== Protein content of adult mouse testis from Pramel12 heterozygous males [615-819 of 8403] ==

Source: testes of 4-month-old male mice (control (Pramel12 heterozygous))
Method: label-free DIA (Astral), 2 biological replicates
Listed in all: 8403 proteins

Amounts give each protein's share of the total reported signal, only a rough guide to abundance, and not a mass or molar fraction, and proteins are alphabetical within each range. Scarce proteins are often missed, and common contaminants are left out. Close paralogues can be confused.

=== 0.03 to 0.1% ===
gene	protein
Abhd6	Monoacylglycerol lipase ABHD6
Ace3	Angiotensin-converting enzyme-like protein Ace3
Arl8b	ADP-ribosylation factor-like protein 8B
Bag6	Large proline-rich protein BAG6
Cabyr	Calcium-binding tyrosine phosphorylation-regulated protein
Carhsp1	Calcium-regulated heat stable protein 1
Cd99	CD99 antigen
Ckap4	Cytoskeleton-associated protein 4
Col6a2	Collagen alpha-2(VI) chain
Ddx1	ATP-dependent RNA helicase DDX1
Dlst	Dihydrolipoyllysine-residue succinyltransferase component of 2-oxoglutarate dehydrogenase complex, mitochondrial
Dnah17	Dynein axonemal heavy chain 17
Dnah8	Dynein axonemal heavy chain 8
Dnaja2	DnaJ homolog subfamily A member 2
Eif3g	Eukaryotic translation initiation factor 3 subunit G
Elavl1	ELAV-like protein 1
Erlin2	Erlin-2
Farsb	Phenylalanine--tRNA ligase beta subunit
Fasn	Fatty acid synthase
Fyn	Tyrosine-protein kinase Fyn
Gapdhs	Glyceraldehyde-3-phosphate dehydrogenase, testis-specific
Ighg2b	Immunoglobulin heavy constant gamma 2B
Mapk1	Mitogen-activated protein kinase 1
Pebp4	Phosphatidylethanolamine-binding protein 4
Prnd	Prion-like protein doppel
Psmb3	Proteasome subunit beta type-3
Psmd7	26S proteasome non-ATPase regulatory subunit 7
Rbm14	RNA-binding protein 14
Rdh11	Retinol dehydrogenase 11
Rpl10a	Large ribosomal subunit protein uL1
Rpl23a	Large ribosomal subunit protein uL23
Rps17	Small ribosomal subunit protein eS17
Rps5	Small ribosomal subunit protein uS7
Serpina1b	Alpha-1-antitrypsin 1-2
Snrpb2	U2 small nuclear ribonucleoprotein B''
Tjp1	Tight junction protein 1
Txnrd3	Thioredoxin reductase 3
U2af2	Splicing factor U2AF 65 kDa subunit
Ubxn6	UBX domain-containing protein 6
Usp7	Ubiquitin carboxyl-terminal hydrolase 7

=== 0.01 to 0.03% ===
gene	name
Abat	4-aminobutyrate aminotransferase, mitochondrial
Acaa1a	3-ketoacyl-CoA thiolase A, peroxisomal
Acadl	Long-chain specific acyl-CoA dehydrogenase, mitochondrial
Acadvl	Very long-chain specific acyl-CoA dehydrogenase, mitochondrial
Actr1a	Alpha-centractin
Actr3	Actin-related protein 3
Adk	Adenosine kinase
Ak9	Adenylate kinase 9
Akr7a2	Aflatoxin B1 aldehyde reductase member 2
Aldh1a2	Retinal dehydrogenase 2
Aldh1b1	Aldehyde dehydrogenase X, mitochondrial
Aldh6a1	Methylmalonate-semialdehyde/malonate-semialdehyde dehydrogenase [acylating], mitochondrial
Arih1	E3 ubiquitin-protein ligase ARIH1
Arpc4	Actin-related protein 2/3 complex subunit 4
Atic	Bifunctional purine biosynthesis protein ATIC
Atp5f1d	ATP synthase F(1) complex subunit delta, mitochondrial
Atp5mg	ATP synthase F(0) complex subunit g, mitochondrial
Atp5mj	ATP synthase F(0) complex subunit j, mitochondrial
Atp6v1a	V-type proton ATPase catalytic subunit A
Atp6v1b2	V-type proton ATPase subunit B, brain isoform
Basp1	Brain acid soluble protein 1
Bgn	Biglycan
Bpgm	Bisphosphoglycerate mutase
Bphl	Serine hydrolase BPHL
Cadm1	Cell adhesion molecule 1
Capza2	F-actin-capping protein subunit alpha-2
Capzb	F-actin-capping protein subunit beta
Ccar2	Cell cycle and apoptosis regulator protein 2
Ccdc93	Coiled-coil domain-containing protein 93
Cct6b	T-complex protein 1 subunit zeta-2
Cdc42	Cell division control protein 42 homolog
Cenpv	Centromere protein V
Cimip4	Ciliary microtubule inner protein 4
Cisd1	CDGSH iron-sulfur domain-containing protein 1
Cndp2	Cytosolic non-specific dipeptidase
Cops7a	COP9 signalosome complex subunit 7a
Cox6a1	Cytochrome c oxidase subunit 6A1, mitochondrial
Crat	Carnitine O-acetyltransferase
Cst12	Cystatin-12
Cst8	Cystatin-8
Cul5	Cullin-5
Czib	CXXC motif containing zinc binding protein
Dad1	Dolichyl-diphosphooligosaccharide--protein glycosyltransferase subunit DAD1
Dcn	Decorin
Ddah1	N(G),N(G)-dimethylarginine dimethylaminohydrolase 1
Ddx17	Probable ATP-dependent RNA helicase DDX17
Dnaja4	DnaJ homolog subfamily A member 4
Dnajb1	DnaJ homolog subfamily B member 1
Dnajb11	DnaJ homolog subfamily B member 11
Dnm3	Dynamin-3
Drg2	Developmentally-regulated GTP-binding protein 2
Dut	Deoxyuridine 5'-triphosphate nucleotidohydrolase
Dynlt2b	Dynein light chain Tctex-type protein 2B
Echs1	Enoyl-CoA hydratase, mitochondrial
Eif3a	Eukaryotic translation initiation factor 3 subunit A
Eif3b	Eukaryotic translation initiation factor 3 subunit B
Eif5	Eukaryotic translation initiation factor 5
Eqtn	Equatorin
Erp44	Endoplasmic reticulum resident protein 44
Etf1	Eukaryotic peptide chain release factor subunit 1
Fahd2a	Oxaloacetate tautomerase Fahd2a, mitochondrial
Fgb	Fibrinogen beta chain
Fh	Fumarate hydratase, mitochondrial
Fkbp3	Peptidyl-prolyl cis-trans isomerase FKBP3
Flna	Filamin-A
G3bp1	Ras GTPase-activating protein-binding protein 1
G3bp2	Ras GTPase-activating protein-binding protein 2
Gamt	Guanidinoacetate N-methyltransferase
Get3	ATPase GET3
Gk	Glycerol kinase
Glipr1l1	GLIPR1-like protein 1
Gmfb	Glia maturation factor beta
Gng5	Guanine nucleotide-binding protein G(I)/G(S)/G(O) subunit gamma-5
Gspt1	Eukaryotic peptide chain release factor GTP-binding subunit ERF3A
Hdac1	Histone deacetylase 1
Hexb	Beta-hexosaminidase subunit beta
Hibadh	3-hydroxyisobutyrate dehydrogenase, mitochondrial
Hk1	Hexokinase-1
Hmgb1	High mobility group protein B1
Hnrnpdl	Heterogeneous nuclear ribonucleoprotein D-like
Huwe1	E3 ubiquitin-protein ligase HUWE1
Khdrbs3	KH domain-containing, RNA-binding, signal transduction-associated protein 3
Mael	Protein maelstrom homolog
Mapre3	Microtubule-associated protein RP/EB family member 3
Mlec	Malectin
Mpc2	Mitochondrial pyruvate carrier 2
Mtarc2	Mitochondrial amidoxime reducing component 2
Myef2	Myelin expression factor 2
Nae1	NEDD8-activating enzyme E1 regulatory subunit
Nap1l1	Nucleosome assembly protein 1-like 1
Nap1l4	Nucleosome assembly protein 1-like 4
Ndufs1	NADH-ubiquinone oxidoreductase 75 kDa subunit, mitochondrial
Nme1	Nucleoside diphosphate kinase A
Npm3	Nucleoplasmin-3
Nt5c	5'(3')-deoxyribonucleotidase, cytosolic type
Ogdh	2-oxoglutarate dehydrogenase complex component E1
Otub1	Ubiquitin thioesterase OTUB1
Pacs1	Phosphofurin acidic cluster sorting protein 1
Pafah1b3	Platelet-activating factor acetylhydrolase IB subunit alpha1
Pcmt1	Protein-L-isoaspartate(D-aspartate) O-methyltransferase
Pdcd6ip	Programmed cell death 6-interacting protein
Pgrmc2	Membrane-associated progesterone receptor component 2
Phb1	Prohibitin 1
Phb2	Prohibitin-2
Ppih	Peptidyl-prolyl cis-trans isomerase H
Ppp1r2	Protein phosphatase inhibitor 2
Ppp1r7	Protein phosphatase 1 regulatory subunit 7
Ppp2ca	Serine/threonine-protein phosphatase 2A catalytic subunit alpha isoform
Prelp	Prolargin
Prss50	Probable threonine protease PRSS50
Prxl2a	Peroxiredoxin-like 2A
Psma8	Proteasome subunit alpha type-8
Psmc6	26S proteasome regulatory subunit 10B
Psmd13	26S proteasome non-ATPase regulatory subunit 13
Psmd3	26S proteasome non-ATPase regulatory subunit 3
Ptbp1	Polypyrimidine tract-binding protein 1
Puf60	Poly(U)-binding-splicing factor PUF60
Rab6a	Ras-related protein Rab-6A
Rab7a	Ras-related protein Rab-7a
Rbmxl1	RNA binding motif protein, X-linked-like-1
Rpl14	Large ribosomal subunit protein eL14
Rpl18	Large ribosomal subunit protein eL18
Rpl22	Large ribosomal subunit protein eL22
Rpl22l1	Ribosomal protein eL22-like 1
Rpl35	Large ribosomal subunit protein uL29
Rpl35a	Large ribosomal subunit protein eL33
Rpl5	Large ribosomal subunit protein uL18
Rpl6	Large ribosomal subunit protein eL6
Rpl7	Large ribosomal subunit protein uL30
Rpl9	Large ribosomal subunit protein uL6
Rps19	Small ribosomal subunit protein eS19
Rps27	Small ribosomal subunit protein eS27
Rps9	Small ribosomal subunit protein uS4
Ruvbl2	RuvB-like 2
Sap18	Histone deacetylase complex subunit SAP18
Sec11a	Signal peptidase complex catalytic subunit SEC11A
Sec23ip	SEC23-interacting protein
Sec31a	Protein transport protein Sec31A
Sephs2	Selenide, water dikinase 2
Serpinb6	Serpin B6
Sf3b6	Splicing factor 3B subunit 6
Sfxn3	Sideroflexin-3
Sh3glb2	Endophilin-B2
Skic2	Superkiller complex protein 2
Snrpd1	Small nuclear ribonucleoprotein Sm D1
Snx3	Sorting nexin-3
Spaca4	Sperm acrosome membrane-associated protein 4
Stt3a	Dolichyl-diphosphooligosaccharide--protein glycosyltransferase subunit STT3A
Stx12	Syntaxin-12
Sugt1	Protein SGT1 homolog
Tex30	Testis-expressed protein 30
Tktl2	Transketolase-like protein 2
Tmem205	Transmembrane protein 205
Tmem97	Sigma intracellular receptor 2
Tmx4	Thioredoxin-related transmembrane protein 4
Tomm20	Mitochondrial import receptor subunit TOM20 homolog
Tpm3	Tropomyosin alpha-3 chain
Tufm	Elongation factor Tu, mitochondrial
Txn	Thioredoxin
Txnl1	Thioredoxin-like protein 1
Ubxn1	UBX domain-containing protein 1
Upf1	Regulator of nonsense transcripts 1
Usp14	Ubiquitin carboxyl-terminal hydrolase 14
Vdac1	Non-selective voltage-gated ion channel VDAC1
Xpo1	Exportin-1